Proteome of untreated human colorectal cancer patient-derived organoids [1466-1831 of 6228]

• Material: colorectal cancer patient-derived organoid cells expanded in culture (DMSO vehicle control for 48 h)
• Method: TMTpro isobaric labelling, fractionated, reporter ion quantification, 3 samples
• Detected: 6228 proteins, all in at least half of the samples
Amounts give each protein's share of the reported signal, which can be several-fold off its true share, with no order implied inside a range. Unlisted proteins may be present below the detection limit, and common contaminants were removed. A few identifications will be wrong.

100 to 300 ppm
ABCB7 (Iron-sulfur clusters transporter ABCB7, mitochondrial) [O75027]; ABHD11 (sn-1-specific diacylglycerol lipase ABHD11) [Q8NFV4]; ABHD14B (Putative protein-lysine deacylase ABHD14B) [Q96IU4]; ABLIM1 (Actin-binding LIM protein 1) [O14639]; ACSL1 (Long-chain-fatty-acid--CoA ligase 1) [P33121]; ADSL (Adenylosuccinate lyase) [P30566]; AGK (Acylglycerol kinase, mitochondrial) [Q53H12]; AGO2 (Protein argonaute-2) [Q9UKV8]; AHCYL1 (S-adenosylhomocysteine hydrolase-like protein 1) [O43865]; AKR7A2 (Aflatoxin B1 aldehyde reductase member 2) [O43488]; ALDH16A1 (Aldehyde dehydrogenase family 16 member A1) [Q8IZ83]; ALG1 (Chitobiosyldiphosphodolichol beta-mannosyltransferase) [Q9BT22]; AMPD2 (AMP deaminase 2) [Q01433]; ANK3 (Ankyrin-3) [Q12955]; AP1M1 (AP-1 complex subunit mu-1) [Q9BXS5]; AP2A1 (AP-2 complex subunit alpha-1) [O95782]; APEX1 (DNA repair nuclease/redox regulator APEX1) [P27695]; APRT (Adenine phosphoribosyltransferase) [P07741]; AQR (RNA helicase aquarius) [O60306]; ARF5 (ADP-ribosylation factor 5) [P84085]; ARFGAP1 (ADP-ribosylation factor GTPase-activating protein 1) [Q8N6T3]; ARHGAP12 (Rho GTPase-activating protein 12) [Q8IWW6]; ARHGAP35 (Rho GTPase-activating protein 35) [Q9NRY4]; ARHGEF7 (Rho guanine nucleotide exchange factor 7) [Q14155]; ARID1A (AT-rich interactive domain-containing protein 1A) [O14497]; ARMC10 (Armadillo repeat-containing protein 10) [Q8N2F6].
ARPC1B (Actin-related protein 2/3 complex subunit 1B) [O15143]; ASAH1 (Acid ceramidase) [Q13510]; ATG3 (Ubiquitin-like-conjugating enzyme ATG3) [Q9NT62]; ATG7 (Ubiquitin-like modifier-activating enzyme ATG7) [O95352]; ATP1B1 (Sodium/potassium-transporting ATPase subunit beta-1) [P05026]; ATP6V1B2 (V-type proton ATPase subunit B, brain isoform) [P21281]; ATXN10 (Ataxin-10) [Q9UBB4]; BAG4 (BAG family molecular chaperone regulator 4) [O95429]; BCCIP (BRCA2 and CDKN1A-interacting protein) [Q9P287]; BCL2L13 (Bcl-2-like protein 13) [Q9BXK5]; BID (BH3-interacting domain death agonist) [P55957]; BIN1 (Myc box-dependent-interacting protein 1) [O00499]; BLMH (Bleomycin hydrolase) [Q13867]; BMS1 (Ribosome biogenesis protein BMS1 homolog) [Q14692]; BRIX1 (Ribosome biogenesis protein BRX1 homolog) [Q8TDN6]; BTF3 (Transcription factor BTF3) [P20290]; BYSL (Bystin) [Q13895]; CAMK2D (Calcium/calmodulin-dependent protein kinase type II subunit delta) [Q13557]; CANT1 (Soluble calcium-activated nucleotidase 1) [Q8WVQ1]; CAPG (Macrophage-capping protein) [P40121]; CAPZA1 (F-actin-capping protein subunit alpha-1) [P52907]; CARS2 (Probable cysteine--tRNA ligase, mitochondrial) [Q9HA77]; CCDC51 (Mitochondrial potassium channel) [Q96ER9]; CCDC93 (Coiled-coil domain-containing protein 93) [Q567U6]; CDC16 (Cell division cycle protein 16 homolog) [Q13042]; CDH1 (Cadherin-1) [P12830].
CDK1 (Cyclin-dependent kinase 1) [P06493]; CDK5RAP3 (CDK5 regulatory subunit-associated protein 3) [Q96JB5]; CHAMP1 (Chromosome alignment-maintaining phosphoprotein 1) [Q96JM3]; CHID1 (Chitinase domain-containing protein 1) [Q9BWS9]; CHMP1A (Charged multivesicular body protein 1a) [Q9HD42]; CHORDC1 (Cysteine and histidine-rich domain-containing protein 1) [Q9UHD1]; CIAPIN1 (Anamorsin) [Q6FI81]; CISD2 (CDGSH iron-sulfur domain-containing protein 2) [Q8N5K1]; CLN5 (Bis(monoacylglycero)phosphate synthase CLN5) [O75503]; CLTA (Clathrin light chain A) [P09496]; CLTB (Clathrin light chain B) [P09497]; CMBL (Carboxymethylenebutenolidase homolog) [Q96DG6]; CMTR1 (Cap-specific mRNA (nucleoside-2'-O-)-methyltransferase 1) [Q8N1G2]; CNPY2 (Protein canopy homolog 2) [Q9Y2B0]; COG2 (Conserved oligomeric Golgi complex subunit 2) [Q14746]; COG7 (Conserved oligomeric Golgi complex subunit 7) [P83436]; COPS5 (COP9 signalosome complex subunit 5) [Q92905]; COQ9 (Ubiquinone biosynthesis protein COQ9, mitochondrial) [O75208]; CORO1A (Coronin-1A) [P31146]; CORO7 (Coronin-7) [P57737]; COX5A (Cytochrome c oxidase subunit 5A, mitochondrial) [P20674]; COX7A2L (Cytochrome c oxidase subunit 7A2-like, mitochondrial) [O14548]; CPSF1 (Cleavage and polyadenylation specificity factor subunit 1) [Q10570]; CPSF7 (Cleavage and polyadenylation specificity factor subunit 7) [Q8N684]; CRYBG1 (Beta/gamma crystallin domain-containing protein 1) [Q9Y4K1]; CSK (Tyrosine-protein kinase CSK) [P41240].
CSNK2A1 (Casein kinase II subunit alpha) [P68400]; CTSB (Cathepsin B) [P07858]; CYP51A1 (Lanosterol 14-alpha demethylase) [Q16850]; CYRIB (CYFIP-related Rac1 interactor B) [Q9NUQ9]; CZIB (CXXC motif containing zinc binding protein) [Q9NWV4]; DBT (Lipoamide acyltransferase component of branched-chain alpha-keto acid dehydrogenase complex, mitochondrial) [P11182]; DDAH2 (Putative hydrolase DDAH2) [O95865]; DDT (D-dopachrome decarboxylase) [P30046]; DDX39A (ATP-dependent RNA helicase DDX39A) [O00148]; DDX56 (Probable ATP-dependent RNA helicase DDX56) [Q9NY93]; DENR (Density-regulated protein) [O43583]; DHCR24 (Delta(24)-sterol reductase) [Q15392]; DHCR7 (7-dehydrocholesterol reductase) [Q9UBM7]; DHFR (Dihydrofolate reductase) [P00374]; DHX16 (Pre-mRNA-splicing factor ATP-dependent RNA helicase DHX16) [O60231]; DHX30 (ATP-dependent RNA helicase DHX30) [Q7L2E3]; DICER1 (Endoribonuclease Dicer) [Q9UPY3]; DLGAP4 (Disks large-associated protein 4) [Q9Y2H0]; DNAJA3 (DnaJ homolog subfamily A member 3, mitochondrial) [Q96EY1]; DNAJC19 (Mitochondrial import inner membrane translocase subunit TIM14) [Q96DA6]; DNPEP (Aspartyl aminopeptidase) [Q9ULA0]; DNTTIP2 (Deoxynucleotidyltransferase terminal-interacting protein 2) [Q5QJE6]; DOCK6 (Dedicator of cytokinesis protein 6) [Q96HP0]; DOCK9 (Dedicator of cytokinesis protein 9) [Q9BZ29]; DPP7 (Dipeptidyl peptidase 2) [Q9UHL4]; DRG2 (Developmentally-regulated GTP-binding protein 2) [P55039].
DYNLL1 (Dynein light chain 1, cytoplasmic) [P63167]; EIF1AX (Eukaryotic translation initiation factor 1A, X-chromosomal) [P47813]; EIF2S3 (Eukaryotic translation initiation factor 2 subunit 3) [P41091]; ELAPOR1 (Endosome/lysosome-associated apoptosis and autophagy regulator 1) [Q6UXG2]; ELMOD2 (ELMO domain-containing protein 2) [Q8IZ81]; ELP1 (Elongator complex protein 1) [O95163]; EMC2 (ER membrane protein complex subunit 2) [Q15006]; EMD (Emerin) [P50402]; EML2 (Echinoderm microtubule-associated protein-like 2) [O95834]; ENSEMBL:ENSBTAP00000007350 ((Bos taurus) similar to Complement C4-A precursor); ENTPD5 (Nucleoside diphosphate phosphatase ENTPD5) [O75356]; EPS8L1 (Epidermal growth factor receptor kinase substrate 8-like protein 1) [Q8TE68]; ERLIN1 (Erlin-1) [O75477]; ESYT2 (Extended synaptotagmin-2) [A0FGR8]; EWSR1 (RNA-binding protein EWS) [Q01844]; EXOC2 (Exocyst complex component 2) [Q96KP1]; EXOC5 (Exocyst complex component 5) [O00471]; EXOC8 (Exocyst complex component 8) [Q8IYI6]; EXOSC4 (Exosome complex component RRP41) [Q9NPD3]; FAM162A (Protein FAM162A) [Q96A26]; FAM83H (Protein FAM83H) [Q6ZRV2]; FKBP11 (Peptidyl-prolyl cis-trans isomerase FKBP11) [Q9NYL4]; FKBP15 (FK506-binding protein 15) [Q5T1M5]; FKBP9 (Peptidyl-prolyl cis-trans isomerase FKBP9) [O95302]; FLOT1 (Flotillin-1) [O75955]; FOCAD (Focadhesin) [Q5VW36].
FUCA2 (Plasma alpha-L-fucosidase) [Q9BTY2]; FXR1 (RNA-binding protein FXR1) [P51114]; GALNT7 (N-acetylgalactosaminyltransferase 7) [Q86SF2]; GALNT8 (Probable polypeptide N-acetylgalactosaminyltransferase 8) [Q9NY28]; GAR1 (H/ACA ribonucleoprotein complex subunit 1) [Q9NY12]; GATAD2A (Transcriptional repressor p66-alpha) [Q86YP4]; GBA1 (Lysosomal acid glucosylceramidase) [P04062]; GBE1 (1,4-alpha-glucan-branching enzyme) [Q04446]; GDI1 (Rab GDP dissociation inhibitor alpha) [P31150]; GGA1 (ADP-ribosylation factor-binding protein GGA1) [Q9UJY5]; GIGYF2 (GRB10-interacting GYF protein 2) [Q6Y7W6]; GLYR1 (Cytokine-like nuclear factor N-PAC) [Q49A26]; GNAS (Guanine nucleotide-binding protein G(s) subunit alpha isoforms XLas) [Q5JWF2]; GOLGA2 (Golgin subfamily A member 2) [Q08379]; GPHN (Gephyrin) [Q9NQX3]; GPKOW (G-patch domain and KOW motifs-containing protein) [Q92917]; GPT2 (Alanine aminotransferase 2) [Q8TD30]; GRB2 (Growth factor receptor-bound protein 2) [P62993]; GTF3C1 (General transcription factor 3C polypeptide 1) [Q12789]; GTPBP10 (GTP-binding protein 10) [A4D1E9]; GUSB (Beta-glucuronidase) [P08236]; GYS1 (Glycogen [starch] synthase, muscle) [P13807]; H2BC18 (Histone H2B type 2-F) [Q5QNW6]; H6PD (GDH/6PGL endoplasmic bifunctional protein) [O95479]; HDAC1 (Histone deacetylase 1) [Q13547]; HDAC2 (Histone deacetylase 2) [Q92769].
HPRT1 (Hypoxanthine-guanine phosphoribosyltransferase) [P00492]; HSD17B11 (Estradiol 17-beta-dehydrogenase 11) [Q8NBQ5]; HSPA14 (Heat shock 70 kDa protein 14) [Q0VDF9]; HSPG2 (Basement membrane-specific heparan sulfate proteoglycan core protein) [P98160]; HYPK (Huntingtin-interacting protein K) [Q9NX55]; IGBP1 (Immunoglobulin-binding protein 1) [P78318]; IL33 (Interleukin-33) [O95760]; IPO9 (Importin-9) [Q96P70]; KPNA2 (Importin subunit alpha-1) [P52292]; LARS2 (Leucine--tRNA ligase, mitochondrial) [Q15031]; LIN7C (Protein lin-7 homolog C) [Q9NUP9]; LNPK (Endoplasmic reticulum junction formation protein lunapark) [Q9C0E8]; LRRC47 (Leucine-rich repeat-containing protein 47) [Q8N1G4]; LRSAM1 (E3 ubiquitin-protein ligase LRSAM1) [Q6UWE0]; LUZP1 (Leucine zipper protein 1) [Q86V48]; LYPLA1 (Acyl-protein thioesterase 1) [O75608]; LZTFL1 (Leucine zipper transcription factor-like protein 1) [Q9NQ48]; MACROH2A2 (Core histone macro-H2A.2) [Q9P0M6]; MAIP1 (m-AAA protease-interacting protein 1, mitochondrial) [Q8WWC4]; MAN1A1 (Mannosyl-oligosaccharide 1,2-alpha-mannosidase IA) [P33908]; MCCC1 (Methylcrotonoyl-CoA carboxylase subunit alpha, mitochondrial) [Q96RQ3]; MCTS1 (Malignant T-cell-amplified sequence 1) [Q9ULC4]; MOGS (Mannosyl-oligosaccharide glucosidase) [Q13724]; MPP7 (MAGUK p55 subfamily member 7) [Q5T2T1]; MRPL19 (Large ribosomal subunit protein bL19m) [P49406]; MRPL28 (Large ribosomal subunit protein bL28m) [Q13084].
MRPL46 (Large ribosomal subunit protein mL46) [Q9H2W6]; MRPL50 (Large ribosomal subunit protein mL50) [Q8N5N7]; MRPS15 (Small ribosomal subunit protein uS15m) [P82914]; MRPS22 (Small ribosomal subunit protein mS22) [P82650]; MRPS26 (Small ribosomal subunit protein mS26) [Q9BYN8]; MTAP (S-methyl-5'-thioadenosine phosphorylase) [Q13126]; MUC13 (Mucin-13) [Q9H3R2]; MUC5B (Mucin-5B) [Q9HC84]; MVK (Mevalonate kinase) [Q03426]; MYO1A (Unconventional myosin-Ia) [Q9UBC5]; NAA35 (N-alpha-acetyltransferase 35, NatC auxiliary subunit) [Q5VZE5]; NAE1 (NEDD8-activating enzyme E1 regulatory subunit) [Q13564]; NAP1L1 (Nucleosome assembly protein 1-like 1) [P55209]; NAPA (Alpha-soluble NSF attachment protein) [P54920]; NCBP2 (Nuclear cap-binding protein subunit 2) [P52298]; NCSTN (Nicastrin) [Q92542]; NDRG2 (Protein NDRG2) [Q9UN36]; NDUFA10 (NADH dehydrogenase [ubiquinone] 1 alpha subcomplex subunit 10, mitochondrial) [O95299]; NDUFAF4 (NADH dehydrogenase [ubiquinone] 1 alpha subcomplex assembly factor 4) [Q9P032]; NDUFB5 (NADH dehydrogenase [ubiquinone] 1 beta subcomplex subunit 5, mitochondrial) [O43674]; NDUFB7 (NADH dehydrogenase [ubiquinone] 1 beta subcomplex subunit 7) [P17568]; NDUFV2 (NADH dehydrogenase [ubiquinone] flavoprotein 2, mitochondrial) [P19404]; NELFB (Negative elongation factor B) [Q8WX92]; NEMF (Ribosome quality control complex subunit NEMF) [O60524]; NIPSNAP3A (Protein NipSnap homolog 3A) [Q9UFN0]; NME2 (Nucleoside diphosphate kinase B) [P22392].
NOL6 (Nucleolar protein 6) [Q9H6R4]; NOP14 (Nucleolar protein 14) [P78316]; NUDCD3 (NudC domain-containing protein 3) [Q8IVD9]; NUP153 (Nuclear pore complex protein Nup153) [P49790]; NUP160 (Nuclear pore complex protein Nup160) [Q12769]; NUP37 (Nucleoporin Nup37) [Q8NFH4]; NUP43 (Nucleoporin Nup43) [Q8NFH3]; OAS3 (2'-5'-oligoadenylate synthase 3) [Q9Y6K5]; OSBPL3 (Oxysterol-binding protein-related protein 3) [Q9H4L5]; OXCT1 (Succinyl-CoA:3-ketoacid coenzyme A transferase 1, mitochondrial) [P55809]; P4HA1 (Prolyl 4-hydroxylase subunit alpha-1) [P13674]; PAK1 (Serine/threonine-protein kinase PAK 1) [Q13153]; PANK4 (4'-phosphopantetheine phosphatase) [Q9NVE7]; PATL1 (Protein PAT1 homolog 1) [Q86TB9]; PC (Pyruvate carboxylase, mitochondrial) [P11498]; PCCB (Propionyl-CoA carboxylase beta chain, mitochondrial) [P05166]; PCYOX1 (Prenylcysteine oxidase 1) [Q9UHG3]; PEX19 (Peroxisomal biogenesis factor 19) [P40855]; PFDN1 (Prefoldin subunit 1) [O60925]; PFDN2 (Prefoldin subunit 2) [Q9UHV9]; PFDN6 (Prefoldin subunit 6) [O15212]; PFKP (ATP-dependent 6-phosphofructokinase, platelet type) [Q01813]; PGP (Glycerol-3-phosphate phosphatase) [A6NDG6]; PHC2 (Polyhomeotic-like protein 2) [Q8IXK0]; PICALM (Phosphatidylinositol-binding clathrin assembly protein) [Q13492]; PIK3R4 (Phosphoinositide 3-kinase regulatory subunit 4) [Q99570].
PLCB3 (1-phosphatidylinositol 4,5-bisphosphate phosphodiesterase beta-3) [Q01970]; PLEKHA6 (Pleckstrin homology domain-containing family A member 6) [Q9Y2H5]; PNKP (Bifunctional polynucleotide phosphatase/kinase) [Q96T60]; POLDIP2 (Polymerase delta-interacting protein 2) [Q9Y2S7]; POLDIP3 (Polymerase delta-interacting protein 3) [Q9BY77]; POLR1A (DNA-directed RNA polymerase I subunit RPA1) [O95602]; PPFIA1 (Liprin-alpha-1) [Q13136]; PPFIBP1 (Liprin-beta-1) [Q86W92]; PPIL1 (Peptidyl-prolyl cis-trans isomerase-like 1) [Q9Y3C6]; PPM1B (Protein phosphatase 1B) [O75688]; PPP2R2A (Serine/threonine-protein phosphatase 2A 55 kDa regulatory subunit B alpha isoform) [P63151]; PPP3R1 (Calcineurin subunit B type 1) [P63098]; PREPL (Prolyl endopeptidase-like) [Q4J6C6]; PRKAA1 (5'-AMP-activated protein kinase catalytic subunit alpha-1) [Q13131]; PRKCD (Protein kinase C delta type) [Q05655]; PRMT3 (Protein arginine N-methyltransferase 3) [O60678]; PSMB6 (Proteasome subunit beta type-6) [P28072]; PSMD5 (26S proteasome non-ATPase regulatory subunit 5) [Q16401]; PSMF1 (Proteasome inhibitor PI31 subunit) [Q92530]; PTK2 (Focal adhesion kinase 1) [Q05397]; PTK7 (Inactive tyrosine-protein kinase 7) [Q13308]; PTRHD1 (Putative peptidyl-tRNA hydrolase PTRHD1) [Q6GMV3]; PYCARD (Apoptosis-associated speck-like protein containing a CARD) [Q9ULZ3]; RAB18 (Ras-related protein Rab-18) [Q9NP72]; RAB1B (Ras-related protein Rab-1B) [Q9H0U4]; RAB3GAP1 (Rab3 GTPase-activating protein catalytic subunit) [Q15042].
RAB5C (Ras-related protein Rab-5C) [P51148]; RAB8A (Ras-related protein Rab-8A) [P61006]; RANBP3 (Ran-binding protein 3) [Q9H6Z4]; RARS2 (Probable arginine--tRNA ligase, mitochondrial) [Q5T160]; RASA1 (Ras GTPase-activating protein 1) [P20936]; RBBP6 (E3 ubiquitin-protein ligase RBBP6) [Q7Z6E9]; RBM15 (RNA-binding protein 15) [Q96T37]; RBM6 (RNA-binding protein 6) [P78332]; RBMX (RNA-binding motif protein, X chromosome) [P38159]; RFC3 (Replication factor C subunit 3) [P40938]; RHEB (GTP-binding protein Rheb) [Q15382]; RHOT2 (Mitochondrial Rho GTPase 2) [Q8IXI1]; RNASEH2B (Ribonuclease H2 subunit B) [Q5TBB1]; RPL27 (Large ribosomal subunit protein eL27) [P61353]; RPL31 (Large ribosomal subunit protein eL31) [P62899]; RPRD1B (Regulation of nuclear pre-mRNA domain-containing protein 1B) [Q9NQG5]; RPRD2 (Regulation of nuclear pre-mRNA domain-containing protein 2) [Q5VT52]; RPS15 (Small ribosomal subunit protein uS19) [P62841]; RPS23 (Small ribosomal subunit protein uS12) [P62266]; RRM2 (Ribonucleoside-diphosphate reductase subunit M2) [P31350]; RRP1B (Ribosomal RNA processing protein 1 homolog B) [Q14684]; RTF2 (Replication termination factor 2) [Q9BY42]; RUFY1 (RUN and FYVE domain-containing protein 1) [Q96T51]; SAMHD1 (Deoxynucleoside triphosphate triphosphohydrolase SAMHD1) [Q9Y3Z3]; SAR1A (Small COPII coat GTPase SAR1A) [Q9NR31]; SARS2 (Serine--tRNA ligase, mitochondrial) [Q9NP81].
SATB2 (DNA-binding protein SATB2) [Q9UPW6]; SCAF11 (Protein SCAF11) [Q99590]; SCAF8 (SR-related and CTD-associated factor 8) [Q9UPN6]; SDAD1 (Protein SDA1 homolog) [Q9NVU7]; SDHB (Succinate dehydrogenase [ubiquinone] iron-sulfur subunit, mitochondrial) [P21912]; SEC13 (Protein SEC13 homolog) [P55735]; SEC23A (Protein transport protein Sec23A) [Q15436]; SEC23B (Protein transport protein Sec23B) [Q15437]; SEC23IP (SEC23-interacting protein) [Q9Y6Y8]; SF1 (Splicing factor 1) [Q15637]; SF3A2 (Splicing factor 3A subunit 2) [Q15428]; SF3B6 (Splicing factor 3B subunit 6) [Q9Y3B4]; SKIC8 (Superkiller complex protein 8) [Q9GZS3]; SLC25A6 (ADP/ATP translocase 3) [P12236]; SLK (STE20-like serine/threonine-protein kinase) [Q9H2G2]; SMCHD1 (Structural maintenance of chromosomes flexible hinge domain-containing protein 1) [A6NHR9]; SNRPB (Small nuclear ribonucleoprotein-associated proteins B and B') [P14678]; SNRPD3 (Small nuclear ribonucleoprotein Sm D3) [P62318]; SNRPG (Small nuclear ribonucleoprotein G) [P62308]; SNW1 (SNW domain-containing protein 1) [Q13573]; SORL1 (Sortilin-related receptor) [Q92673]; SPINK4 (Serine protease inhibitor Kazal-type 4) [O60575]; SPRYD4 (SPRY domain-containing protein 4) [Q8WW59]; SPTLC1 (Serine palmitoyltransferase 1) [O15269]; SRPRB (Signal recognition particle receptor subunit beta) [Q9Y5M8]; SRSF9 (Serine/arginine-rich splicing factor 9) [Q13242].
STAG2 (Cohesin subunit SA-2) [Q8N3U4]; STIM1 (Stromal interaction molecule 1) [Q13586]; STK39 (STE20/SPS1-related proline-alanine-rich protein kinase) [Q9UEW8]; STRBP (Spermatid perinuclear RNA-binding protein) [Q96SI9]; STX18 (Syntaxin-18) [Q9P2W9]; SUPT6H (Transcription elongation factor SPT6) [Q7KZ85]; SUPV3L1 (ATP-dependent RNA helicase SUPV3L1, mitochondrial) [Q8IYB8]; SVIL (Supervillin) [O95425]; TACC2 (Transforming acidic coiled-coil-containing protein 2) [O95359]; TAF15 (TATA-binding protein-associated factor 2N) [Q92804]; TARS2 (Threonine--tRNA ligase, mitochondrial) [Q9BW92]; TBC1D15 (TBC1 domain family member 15) [Q8TC07]; TBCB (Tubulin-folding cofactor B) [Q99426]; THOC1 (THO complex subunit 1) [Q96FV9]; TIMM8B (Mitochondrial import inner membrane translocase subunit Tim8 B) [Q9Y5J9]; TM9SF3 (Transmembrane 9 superfamily member 3) [Q9HD45]; TMA16 (Translation machinery-associated protein 16) [Q96EY4]; TMA7 (Translation machinery-associated protein 7) [Q9Y2S6]; TMED7 (Transmembrane emp24 domain-containing protein 7) [Q9Y3B3]; TNPO3 (Transportin-3) [Q9Y5L0]; TNS3 (Tensin-3) [Q68CZ2]; TPMT (Thiopurine S-methyltransferase) [P51580]; TRIM24 (Transcription intermediary factor 1-alpha) [O15164]; TRMT5 (tRNA (guanine(37)-N(1))-methyltransferase) [Q32P41]; TRNT1 (CCA tRNA nucleotidyltransferase 1, mitochondrial) [Q96Q11]; TSR1 (Pre-rRNA-processing protein TSR1 homolog) [Q2NL82].
TXLNA (Alpha-taxilin) [P40222]; TXLNG (Gamma-taxilin) [Q9NUQ3]; TXNDC17 (Thioredoxin domain-containing protein 17) [Q9BRA2]; U2AF2 (Splicing factor U2AF 65 kDa subunit) [P26368]; U2SURP (U2 snRNP-associated SURP motif-containing protein) [O15042]; UBE2I (SUMO-conjugating enzyme UBC9) [P63279]; UBE2O ((E3-independent) E2 ubiquitin-conjugating enzyme) [Q9C0C9]; UBFD1 (Ubiquitin domain-containing protein UBFD1) [O14562]; UQCRB (Cytochrome b-c1 complex subunit 7) [P14927]; USP4 (Ubiquitin carboxyl-terminal hydrolase 4) [Q13107]; UTP11 (Probable U3 small nucleolar RNA-associated protein 11) [Q9Y3A2]; UTP6 (U3 small nucleolar RNA-associated protein 6 homolog) [Q9NYH9]; VAPA (Vesicle-associated membrane protein-associated protein A) [Q9P0L0]; VCPIP1 (Deubiquitinating protein VCPIP1) [Q96JH7]; VPS33A (Vacuolar protein sorting-associated protein 33A) [Q96AX1]; VSNL1 (Visinin-like protein 1) [P62760]; WAPL (Wings apart-like protein homolog) [Q7Z5K2]; WASHC4 (WASH complex subunit 4) [Q2M389]; WDR11 (WD repeat-containing protein 11) [Q9BZH6]; WDR3 (WD repeat-containing protein 3) [Q9UNX4]; WDR75 (WD repeat-containing protein 75) [Q8IWA0]; XAB2 (Pre-mRNA-splicing factor SYF1) [Q9HCS7]; XPO4 (Exportin-4) [Q9C0E2]; XPO7 (Exportin-7) [Q9UIA9]; XPOT (Exportin-T) [O43592]; ZC3H11A (Zinc finger CCCH domain-containing protein 11A) [O75152].
ZMYM2 (Zinc finger MYM-type protein 2) [Q9UBW7]; ZPR1 (Zinc finger protein ZPR1) [O75312].